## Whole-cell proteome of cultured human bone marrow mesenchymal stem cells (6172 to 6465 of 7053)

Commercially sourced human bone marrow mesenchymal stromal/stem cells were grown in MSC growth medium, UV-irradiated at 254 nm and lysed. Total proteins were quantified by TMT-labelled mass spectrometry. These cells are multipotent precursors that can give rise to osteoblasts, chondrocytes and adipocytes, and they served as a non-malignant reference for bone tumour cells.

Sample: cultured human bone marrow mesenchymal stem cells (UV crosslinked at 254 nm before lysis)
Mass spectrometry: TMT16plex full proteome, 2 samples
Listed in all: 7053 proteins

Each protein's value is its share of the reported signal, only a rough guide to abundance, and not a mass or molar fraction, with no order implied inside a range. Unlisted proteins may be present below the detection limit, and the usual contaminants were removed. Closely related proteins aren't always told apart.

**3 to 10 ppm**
Alpha/beta hydrolase domain-containing protein 17B (ABHD17B)
Acyl-CoA dehydrogenase family member 10 (ACAD10)
Acyl-coenzyme A thioesterase 11 (ACOT11)
Adhesion G protein-coupled receptor L2 (ADGRL2)
Aftiphilin (AFTPH)
Protein argonaute-3 (AGO3)
1-acyl-sn-glycerol-3-phosphate acyltransferase beta (AGPAT2)
AFG2-interacting ribosome maturation factor (AIRIM)
Ankyrin repeat domain-containing protein 39 (ANKRD39)
Ankyrin repeat domain-containing protein 40 (ANKRD40)
AP-5 complex subunit sigma-1 (AP5S1)
Amyloid protein-binding protein 2 (APPBP2)
Rho guanine nucleotide exchange factor 10-like protein (ARHGEF10L)
ADP-ribosylation factor-like protein 5B (ARL5B)
Arrestin domain-containing protein 1 (ARRDC1)
Protein ARV1 (ARV1)
Abnormal spindle-like microcephaly-associated protein (ASPM)
Autophagy-related protein 101 (ATG101)
V-type proton ATPase subunit G 1 (ATP6V1G1)
Phospholipid-transporting ATPase IC (ATP8B1)
Beta-secretase 1 (BACE1)
Transcription regulator protein BACH1 (BACH1)
BRCA1-associated RING domain protein 1 (BARD1)
BBSome complex member BBS1 (BBS1)
Basal cell adhesion molecule (BCAM)
BICD1 protein (BICD1)
Golgin-45 (BLZF1)
Bombesin receptor subtype-3 (BRS3)
ADP-ribosyl cyclase/cyclic ADP-ribose hydrolase 2 (BST1)
BTB (POZ) domain containing 10, isoform CRA_c (BTBD10)
UPF0317 protein C14orf159, mitochondrial (C14orf159)
UPF0585 protein C16orf13 (C16orf13)
UPF0729 protein C18orf32 (C18orf32)
UPF0687 protein C20orf27 (C20orf27)
Uncharacterized protein C9orf85 (C9orf85)
Calcineurin-binding protein cabin-1 (CABIN1)
E3 SUMO-protein ligase CBX4 (CBX4)
Coiled-coil and C2 domain-containing protein 2A (CC2D2A)
Coiled-coil domain-containing protein 127 (CCDC127)
Coiled-coil domain-containing protein 39 (CCDC39)
WASH complex subunit CCDC53 (CCDC53)
Serine-rich coiled-coil domain-containing protein 2 (CCSER2)
CD99 antigen (CD99)
CDC42 small effector protein 1 (CDC42SE1)
Sororin (CDCA5)
Cyclin-dependent kinase 19 (CDK19)
Centromere protein N (CENPN)
Choline/ethanolaminephosphotransferase 1 (CEPT1)
Carbohydrate sulfotransferase 12 (CHST12)
Chondroitin sulfate synthase 3 (CHSY3)
Collagen alpha-1(X) chain (COL10A1)
Collagen alpha-3(IX) chain (COL9A3)
Protein cereblon (CRBN)
Cathepsin S (CTSS)
CUE domain-containing protein 1 (CUEDC1)
Stromal cell-derived factor 1 (CXCL12)
Cytochrome b561 (CYB561)
Disheveled-associated activator of morphogenesis 1 (DAAM1)
Serine/threonine-protein kinase DCLK2 (DCLK2)
m7GpppN-mRNA hydrolase (DCP2)
Diacylglycerol O-acyltransferase 1 (DGAT1)
Diacylglycerol kinase eta (DGKH)
Dehydrogenase/reductase SDR family member 11 (DHRS11)
Dehydrogenase/reductase SDR family member 2, mitochondrial (DHRS2)
Putative pre-mRNA-splicing factor ATP-dependent RNA helicase DHX32 (DHX32)
Dystrophin (DMD)
Sister chromatid cohesion protein DCC1 (DSCC1)
Dymeclin (DYM)
Transcription factor E2F3 (E2F3)
Transcription factor E4F1 (E4F1)
ELL-associated factor 1 (EAF1)
Evolutionarily conserved signaling intermediate in Toll pathway, mitochondrial (ECSIT)
ELAV-like protein (ELAVL2)
Elongator complex protein 5 (ELP5)
Endosome-associated-trafficking regulator 1 (ENTR1)
Enhancer of polycomb homolog 2 (EPC2)
Exosome complex component CSL4 (EXOSC1)
FAS-associated death domain protein (FADD)
Membrane protein FAM174A (FAM174A)
Glycosaminoglycan xylosylkinase (FAM20B)
Protein FAM64A (FAM64A)
Protein FAM83H (FAM83H)
FAST kinase domain-containing protein 1, mitochondrial (FASTKD1)
Protocadherin Fat 4 (FAT4)
F-box/LRR-repeat protein 8 (FBXL8)
F-box only protein 11 (FBXO11)
F-box only protein 4 (FBXO4)
F-box/SPRY domain-containing protein 1 (FBXO45)
Forkhead box protein C2 (FOXC2)
Frataxin, mitochondrial (FXN)
GRB2-associated-binding protein 1 (GAB1)
Polypeptide N-acetylgalactosaminyltransferase 16 (GALNT16)
Ganglioside-induced differentiation-associated protein 2 (GDAP2)
Gem-associated protein 2 (GEMIN2)
Glutathione hydrolase 5 proenzyme (GGT5)
GRB10-interacting GYF protein 1 (GIGYF1)
GMP reductase 1 (GMPR)
Guanine nucleotide-binding protein G(I)/G(S)/G(T) subunit beta-2 (GNB2)
GC-rich promoter binding protein 1, isoform CRA_c (GPBP1)
Histone H2A type 1-B/E (H2AC4)
CRAL-TRIO domain-containing protein (H7C417)
HCG1984214, isoform CRA_a (hCG_1984214)
Histone deacetylase 4 (HDAC4)
Protein HEG homolog 1 (HEG1)
Heparan-alpha-glucosaminide N-acetyltransferase (HGSNAT)
High mobility group nucleosome-binding domain-containing protein 4 (HMGN4)
HMG domain-containing protein 4 (HMGXB4)
Integrin-binding sialoprotein (IBSP)
Interferon-induced helicase C domain-containing protein 1 (IFIH1)
Intraflagellar transport protein 52 homolog (IFT52)
Intraflagellar transport protein 81 homolog (IFT81)
Tyrosine-protein kinase receptor (IGF1R)
Inhibitor of growth protein (ING1)
INO80 complex subunit C (INO80C)
INO80 complex subunit E (INO80E)
Type II inositol 3,4-bisphosphate 4-phosphatase (INPP4B)
IQ motif and SEC7 domain-containing protein 2 (IQSEC2)
T-cell immunomodulatory protein (ITFG1)
Inositol 1,4,5-trisphosphate-gated calcium channel ITPR1 (ITPR1)
Protein Jade-1 (JADE1)
Junctophilin-2 (JPH2)
Kazrin (KAZN)
BTB/POZ domain-containing protein KCTD20 (KCTD20)
KIAA0100, isoform CRA_a (KIAA0100)
Kinesin-like protein KIF16B (KIF16B)
Kelch-like protein 12 (KLHL12)
Kelch-like protein 21 (KLHL21)
Kelch-like protein 7 (KLHL7)
Lysosomal-associated transmembrane protein 4A (LAPTM4A)
Protein LIAT1 (LIAT1)
Serine/threonine-protein kinase LMTK2 (LMTK2)
Phosphatidate phosphatase LPIN2 (LPIN2)
Leucine-rich repeat-containing protein 1 (LRRC1)
Tyrosine-protein kinase Lyn (LYN)
LysM and putative peptidoglycan-binding domain-containing protein 1 (LYSMD1)
Leucine zipper putative tumor suppressor 1 (LZTS1)
Membrane-associated guanylate kinase, WW and PDZ domain-containing protein 1 (MAGI1)
Amine oxidase [flavin-containing] A (MAOA)
Microtubule-associated protein 2 (MAP2)
Mitogen-activated protein kinase kinase kinase 3 (MAP3K3)
MAU2 chromatid cohesion factor homolog (MAU2)
Membrane-bound transcription factor site-1 protease (MBTPS1)
Mediator of RNA polymerase II transcription subunit 13-like (MED13L)
Mediator of RNA polymerase II transcription subunit 22 (MED22)
Mesoderm-specific transcript homolog protein (MEST)
12S rRNA N(4)-cytidine methyltransferase METTL15 (METTL15)
Major facilitator superfamily domain-containing protein 12 (MFSD12)
Methylmalonic aciduria and homocystinuria type D protein, mitochondrial (MMADHC)
Mortality factor 4-like protein 2 (MORF4L2)
MpV17 transgene, murine homolog, glomerulosclerosis, isoform CRA_f (MPV17)
39S ribosomal protein L34, mitochondrial (MRPL34)
Large ribosomal subunit protein mL50 (MRPL50)
Small ribosomal subunit protein bS21m (MRPS21)
Male-specific lethal 1 homolog (MSL1)
Transcription termination factor 1, mitochondrial (MTERF1)
NADH dehydrogenase [ubiquinone] 1 beta subcomplex subunit 8, mitochondrial (NDUFB8)
Neurofilament medium polypeptide (NEFM)
Nuclear factor of-activated T-cells, cytoplasmic 3 (NFATC3)
Nuclear transcription factor Y subunit alpha (NFYA)
Non-homologous end-joining factor 1 (NHEJ1)
Magnesium transporter NIPA2 (NIPA2)
Neurogenic locus notch homolog protein 1 (NOTCH1)
Neurogranin (NRGN)
Optic atrophy 3 protein (OPA3)
Poly [ADP-ribose] polymerase (PARP2)
PAS domain-containing serine/threonine-protein kinase (PASK)
Protocadherin-18 (PCDH18)
Programmed cell death protein 2-like (PDCD2L)
Retinal rod rhodopsin-sensitive cGMP 3',5'-cyclic phosphodiesterase subunit delta (PDE6D)
Astrocytic phosphoprotein PEA-15 (PEA15)
CDP-diacylglycerol--glycerol-3-phosphate 3-phosphatidyltransferase, mitochondrial (PGS1)
PHD finger protein 21A (PHF21A)
Pleckstrin homology-like domain family A member 2 (PHLDA2)
Phospholipase D2 (PLD2)
Phospholipid scramblase 1 (PLSCR1)
Plexin-B1 (PLXNB1)
DNA polymerase eta (POLH)
DNA-directed RNA polymerase II subunit GRINL1A (POLR2M)
Peptidyl-prolyl cis-trans isomerase G (PPIG)
Serine/threonine-protein kinase D3 (PRKD3)
Presenilin (PSEN1)
Pentraxin-related protein PTX3 (PTX3)
tRNA pseudouridine synthase Pus10 (PUS10)
PWWP domain-containing protein 2A (PWWP2A)
Coiled-coil domain-containing protein R3HCC1L (R3HCC1L)
R3H domain-containing protein 1 (R3HDM1)
Rab11 family-interacting protein 2 (RAB11FIP2)
Ras-related protein Rab-3A (RAB3A)
Ras-related protein Rab-3D (RAB3D)
RAD51-associated protein 1 (RAD51AP1)
Ran-binding protein 10 (RANBP10)
RCC1 domain-containing protein 1 (RCCD1)
Reversion-inducing cysteine-rich protein with Kazal motifs (RECK)
Receptor expression-enhancing protein 6 (REEP6)
Arginine-glutamic acid dipeptide (RE) repeats, isoform CRA_b (RERE)
Ral guanine nucleotide dissociation stimulator-like 2 (RGL2)
RANBP2-like and GRIP domain-containing protein 5/6 (RGPD5)
Ras and Rab interactor 3 (RIN3)
Ribonuclease P protein subunit p25 (RPP25)
Mitochondrial mRNA pseudouridine synthase RPUSD3 (RPUSD3)
Rhotekin (RTKN)
AP-4 complex accessory subunit RUSC1 (RUSC1)
Sphingomyelin synthase-related protein 1 (SAMD8)
Sterile alpha and TIR motif-containing protein 1 (SARM1)
Spindle assembly abnormal protein 6 homolog (SASS6)
DNA-binding protein SATB1 (SATB1)
Serologically defined colon cancer antigen 3 (SDCCAG3)
Succinate dehydrogenase assembly factor 3, mitochondrial (SDHAF3)
Semaphorin-4B (SEMA4B)
Serpin B7 (SERPINB7)
Pigment epithelium-derived factor (SERPINF1)
Histone-lysine N-methyltransferase SETMAR (SETMAR)
Scm-like with four MBT domains protein 1 (SFMBT1)
Shugoshin 2 (SGO2)
SH3 domain-binding protein 2 (SH3BP2)
E3 ubiquitin-protein ligase SH3RF1 (SH3RF1)
NAD-dependent protein deacylase sirtuin-5, mitochondrial (SIRT5)
Homeobox protein SIX1 (SIX1)
Spindle and kinetochore-associated protein 2 (SKA2)
Mitochondrial dicarboxylate carrier (SLC25A10)
Mitochondrial basic amino acids transporter (SLC25A29)
Solute carrier family 2, facilitated glucose transporter member 3 (SLC2A3)
Mothers against decapentaplegic homolog 2 (SMAD2)
Sphingomyelin phosphodiesterase (SMPD1)
U4/U6.U5 small nuclear ribonucleoprotein 27 kDa protein (SNRNP27)
Sorting nexin-33 (SNX33)
Ankyrin repeat domain-containing protein SOWAHC (SOWAHC)
Transcription factor SOX-5 (SOX5)
Transcription factor SOX-9 (SOX9)
Transcription factor Sp2 (SP2)
Spindlin interactor and repressor of chromatin-binding protein (SPINDOC)
Signal peptide peptidase-like 2A (SPPL2A)
Sterol regulatory element-binding protein 1 (SREBF1)
Signal recognition particle 19 kDa protein (SRP19)
CMP-N-acetylneuraminate-beta-galactosamide-alpha-2,3-sialyltransferase 4 (ST3GAL4)
Serine/threonine-protein kinase STK11 (STK11)
Serine/threonine-protein kinase 17A (STK17A)
STE20-related kinase adapter protein alpha (STRADA)
Steryl-sulfatase (STS)
SUN domain-containing ossification factor (SUCO)
Transcriptional adapter 2-beta (TADA2B)
Tapasin (TAPBP)
Transcription factor E2-alpha (TCF3)
Transcription factor 7-like 2 (TCF7L2)
Tyrosyl-DNA phosphodiesterase 2 (TDP2)
AP-4 complex accessory subunit Tepsin (TEPSIN)
Transcription factor Dp-1 (TFDP1)
Transforming growth factor beta-2 proprotein (TGFB2)
THO complex subunit 7 (THOC7)
TLC domain-containing protein 3A (TLCD3A)
Transducin-like enhancer protein 1 (TLE1)
Transmembrane protein 120A (TMEM120A)
Membralin (TMEM259)
Transmembrane protein 38B, isoform CRA_b (TMEM38B)
Trimethyllysine dioxygenase, mitochondrial (TMLHE)
Transmembrane and ubiquitin-like domain-containing protein 1 (TMUB1)
Tumor necrosis factor alpha-induced protein 3 (TNFAIP3)
Tumor necrosis factor receptor superfamily member 6B (TNFRSF6B)
Tonsoku-like protein (TONSL)
Torsin-4A (TOR4A)
Cellular tumor antigen p53 (TP53)
Two pore calcium channel protein 1 (TPCN1)
TNF receptor-associated factor 1 (TRAF1)
Trafficking protein particle complex subunit 2 (TRAPPC2)
Tripartite motif-containing protein 2 (TRIM2)
Tripartite motif-containing protein 65 (TRIM65)
tRNA (guanine(10)-N(2))-methyltransferase TRMT11 (TRMT11)
tRNA:m(4)X modification enzyme TRM13 homolog (TRMT13)
TSC22 domain family protein 2 (TSC22D2)
tRNA-splicing endonuclease subunit Sen2 (TSEN2)
Transcription termination factor 1 (TTF1)
Tubulin beta-4A chain (TUBB4A)
Twinkle mtDNA helicase (TWNK)
tRNA wybutosine-synthesizing protein 5 (TYW5)
Ubiquitin-conjugating enzyme E2 E1 (UBE2E1)
Ubiquilin-1 (UBQLN1)
Ubiquitin carboxyl-terminal hydrolase 20 (USP20)
Vascular endothelial zinc finger 1 (VEZF1)
Actin-binding protein WASF3 (WASF3)
WD repeat domain-containing protein 83 (WDR83)
Xylosyltransferase 2 (XYLT2)
Zinc finger BED domain-containing protein 5 (ZBED5)
Zinc finger and BTB domain-containing protein 40 (ZBTB40)
Zinc finger and BTB domain-containing protein 43 (ZBTB43)
Palmitoyltransferase ZDHHC6 (ZDHHC6)
AN1-type zinc finger protein 6 (ZFAND6)
Zinc finger homeobox protein 3 (ZFHX3)
Zinc finger TRAF-type-containing protein 1 (ZFTRAF1)
Zinc finger MIZ domain-containing protein 2 (ZMIZ2)
Zinc finger protein 292 (ZNF292)
Zinc finger protein 592 (ZNF592)
Zinc finger protein 644 (ZNF644)
Zinc finger protein 808 (ZNF808)
Zinc finger protein 830 (ZNF830)